## Protein content of the central region of the mouse soleus muscle (rows 1–320 of 3204)

The soleus is a slow-twitch-rich hindlimb muscle. Whole soleus muscles were dissected by hand into three parts along their length, and this sample is the central, muscle-belly part, ground and lysed as whole tissue.

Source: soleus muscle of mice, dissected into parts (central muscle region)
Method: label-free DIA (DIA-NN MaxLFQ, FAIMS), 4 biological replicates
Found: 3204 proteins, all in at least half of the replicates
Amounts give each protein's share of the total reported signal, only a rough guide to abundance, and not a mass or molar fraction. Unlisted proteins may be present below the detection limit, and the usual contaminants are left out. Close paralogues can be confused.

gene,share (ppm),seen in
Myh7,68000,4/4
Myh2,40000,4/4
Mb,28000,4/4
Myh1,24000,4/4
Myl1,24000,4/4
Hba,23000,4/4
Acta1,20000,4/4
Gapdh,18000,4/4
Myl2,18000,4/4
Tnnt3,15000,4/4
Aldoa,14000,4/4
Tnni1,13000,4/4
Tpm2,13000,4/4
Myl11,12000,4/4
Fabp3,12000,4/4
Myl3,11000,4/4
Tpm3,9500,4/4
Ckmt2,9300,4/4
Atp2a1,9200,4/4
Alb,9000,4/4
Actn2,8500,4/4
Tnni2,7700,4/4
Eno3,7300,4/4
Tpm1,7100,4/4
Slc25a4,6800,4/4
Mdh1,6800,4/4
Mdh2,5900,4/4
Atp5f1b,5700,4/4
Tnnt1,5700,4/4
Myl6b,5600,4/4
H2bc9/H2bc4,5300,4/4
Csrp3,5200,4/4
Fhl1,5100,4/4
Hbb-b1,4900,4/4
Vdac1,4900,4/4
Atp5po,4700,4/4
Aco2,4700,4/4
Sucla2,4700,4/4
Cox5b,4400,4/4
Etfb,4200,4/4
Atp5mg,4100,4/4
Pgk1,4100,4/4
Ckm,4000,4/4
Myoz1,3900,4/4
Ndufa4,3900,4/4
Atp5f1c,3600,4/4
Ca3,3600,4/4
Ldb3,3600,4/4
Ttn,3500,4/4
Des,3400,4/4
Myot,3400,4/4
Idh2,3400,4/4
H1-2,3300,4/4
Cox6c,3300,4/4
Pdhb,3200,4/4
Hadhb,3200,4/4
Got2,3200,4/4
Dld,3200,4/4
Prdx1,3100,4/4
Idh3a,3000,4/4
Myh3,3000,4/4
Fh,3000,4/4
Uqcrq,2900,4/4
Atp5f1a,2900,4/4
Flnc,2900,4/4
Ndufc2,2900,4/4
Col1a1,2900,4/4
Eef1a2,2800,4/4
Hadha,2700,4/4
Myom1,2700,4/4
Sod2,2600,4/4
Cox5a,2600,4/4
Akr1b1,2600,4/4
Uqcrc2,2600,4/4
Atp2a2,2500,4/4
Tpi1,2500,4/4
Hspb1,2500,4/4
Pdha1,2500,4/4
Gsto1,2400,4/4
Dlat,2400,4/4
Eif5a,2400,4/4
Pygm,2400,4/4
Pdlim5,2300,4/4
Nme2,2300,4/4
Suclg1,2300,4/4
Myh8,2200,4/4
Pdlim1,2200,4/4
H1-0,2200,4/4
Sdhb,2200,4/4
H3-5/H3-3a,2100,4/4
Ndufs1,2100,4/4
Hspd1,2100,4/4
Apoa1,2100,4/4
Hspa8,2100,4/4
Gpi,2100,4/4
Ldhb,2000,4/4
Cycs,2000,4/4
Ndufa10,2000,4/4
Ndufs4,2000,4/4
Ugp2,1900,4/4
Ldha,1900,4/4
Prdx2,1800,4/4
Ak1,1800,4/4
Acaa2,1800,4/4
Park7,1800,4/4
Dcn,1700,4/4
Cryab,1700,4/4
Txn,1700,4/4
Acadl,1700,4/4
Myh4,1700,4/4
Atp5pf,1700,4/4
Oxct1,1700,4/4
Cfl2,1700,4/4
Atp5pb,1700,4/4
Uqcrb,1700,4/4
Glo1,1700,4/4
Hspa9,1700,4/4
Synpo2,1700,4/4
H1-5,1600,4/4
Got1,1600,4/4
Ndrg2,1600,4/4
Acadvl,1600,4/4
Etfdh,1500,4/4
Ndufab1,1500,4/4
Nf1,1500,4/4
Cs,1400,4/4
Ndufb3,1400,4/4
Gatd3,1400,4/4
Tufm,1400,4/4
Hspe1,1400,4/4
Tf,1400,4/4
Sdha,1400,4/4
Rplp2,1400,4/4
Hbb-b2,1400,4/4
Plec,1400,4/4
Echs1,1400,4/4
Acadm,1400,4/4
Acat1,1400,4/4
Cox4i1,1300,4/4
Ndufa5,1300,4/4
Nadk2,1300,4/4
Cox7a2,1300,4/4
Casq2,1300,4/4
Kif13a,1300,4/4
Decr1,1300,4/4
Tnnc1,1300,4/4
Pfkm,1300,4/4
Hadh,1200,4/4
Pgam2,1200,4/4
Ywhag,1200,4/4
Acsl1,1200,4/4
Myom3,1200,4/4
Col1a2,1200,4/4
Gstm1,1100,4/4
Rps20,1100,4/4
Slc25a3,1100,4/4
Srl,1100,4/4
Ndufa2,1100,4/4
Smyd1,1100,4/4
Atp5f1d,1100,4/4
Eno1,1100,4/4
Immt,1000,4/4
Wdr1,1000,4/4
Myoz2,1000,4/4
Gstp1,1000,4/4
Ndufa8,1000,4/4
Adgb,1000,3/4
Sod1,1000,4/4
Ndufb11,1000,4/4
Ndufs6,1000,4/4
Prdx6,1000,4/4
H4c1,1000,4/4
Lmna,990,4/4
Cisd1,990,4/4
Macrod1,980,4/4
Pgm1,980,4/4
Ppia,980,4/4
Prdx5,950,4/4
Aldh6a1,940,4/4
Pebp1,940,4/4
Ttr,930,4/4
Pkm,920,4/4
Ivd,920,4/4
Serpina3k,910,4/4
Atp5pd,910,4/4
Uqcrc1,900,4/4
Naca,900,4/4
Tubb4b,900,4/4
Gyg1,880,4/4
H2ac15,870,4/4
Ehd2,850,4/4
Fabp4,840,4/4
Ndufa7,830,4/4
Ndufb9,820,4/4
Cavin1,810,4/4
Gpd1,810,4/4
Eci1,800,4/4
Rpl23,790,4/4
Anxa6,780,4/4
Aldh2,770,4/4
Prelp,770,4/4
Hnrnpa2b1,760,4/4
Rpl4,760,4/4
Adss1,750,4/4
Cyc1,750,4/4
Rpl27,750,4/4
Actb/Actg1,740,4/4
Dhrs4,740,4/4
Pvalb,730,4/4
Aldh4a1,720,4/4
Etfa,720,4/4
Atp5me,720,4/4
Idh3g,710,4/4
Col6a1,710,4/4
Khdc4,700,4/4
Psap,700,4/4
Tmod1,690,4/4
Tnnc2,690,4/4
Obscn,660,4/4
Ogdh,660,4/4
Myl4,660,4/4
Fkbp3,650,4/4
Hmgb1,650,4/4
Vim,630,4/4
Bsg,630,4/4
Ndufv2,630,4/4
Eef2,620,4/4
Ndufb4,620,4/4
Tmod4,620,4/4
Ndufv3,620,4/4
Lgals1,620,4/4
Mybpc2,620,4/4
Serpina1d,620,4/4
Hsp90ab1,620,4/4
Synpo,620,4/4
Ndufb7,610,4/4
Pcca,610,4/4
Vdac2,610,4/4
Slc25a12,610,4/4
Vcp,610,4/4
Actn4,610,4/4
Lmcd1,590,4/4
Atp5f1e,590,4/4
Rpl23a,570,4/4
Uchl1,560,4/4
Ctsd,550,4/4
Lum,550,4/4
Smtnl1,540,4/4
Rps25,540,4/4
Ablim1,540,4/4
Hspa1b/Hspa1a,530,4/4
Rpl21,530,4/4
Nup85,530,4/4
Smpx,520,4/4
Atp1b1,520,4/4
Mecom,520,4/4
Akr1b7,520,4/4
Rpl35,510,4/4
Sh3bgr,510,4/4
Ndufa6,510,4/4
Hspb6,510,4/4
Atp1a2,510,4/4
Fau,500,4/4
Actn3,500,4/4
Rpl27a,490,4/4
Ubb/Ubc/Rps27a/…,480,4/4
Qdpr,480,4/4
Fundc2,480,4/4
Ran,470,4/4
Ogn,470,4/4
Rpl6,470,4/4
Pdlim7,460,4/4
Actbl2,460,4/4
Phb1,460,4/4
Pdhx,460,4/4
Dlst,460,4/4
Rps18,460,4/4
Ppp1r12b,460,4/4
Ndufa12,450,4/4
Rpl38,440,4/4
Micos13,440,4/4
Rps3a,440,4/4
Fga,440,4/4
Selenbp1,440,4/4
P4hb,440,4/4
Vapb,430,4/4
Rpl22,430,4/4
Cpa3,430,4/4
Ankrd2,430,4/4
Klhl41,430,4/4
Map4,430,4/4
Asb6,420,3/4
Hk2,410,4/4
Hibadh,400,4/4
Serpinb6,400,4/4
Capzb,400,4/4
Ppif,400,4/4
Msn,400,4/4
Dnaja4,400,4/4
Tomm20,400,4/4
Prdx3,390,4/4
Calu,390,4/4
Rpl5,390,4/4
Psma7,390,4/4
Coq8a,390,4/4
Ppp2r1a,390,4/4
Nipsnap2,380,4/4
Ndufb10,380,4/4
Elob,380,4/4
Ampd1,370,4/4
Rps11,370,4/4
Arpp19,370,4/4
Nedd8,370,4/4
Col11a2,370,3/4
Eef1b,370,4/4
Rps7,360,4/4
Pfn2,360,4/4
Ndufs5,360,4/4
Rpl26,360,4/4
Oxsr1,360,4/4

Slow isoforms (Myh7, Tnni1, Tnnt1) and fast isoforms (Myh2, Myh1, Tnnt3, Tnni2) both sit near the top, which fits the mixed fibre composition of the soleus. Myoglobin, creatine kinases and many mitochondrial respiratory enzymes reflect its oxidative metabolism. Haemoglobin and albumin come from blood retained in the tissue.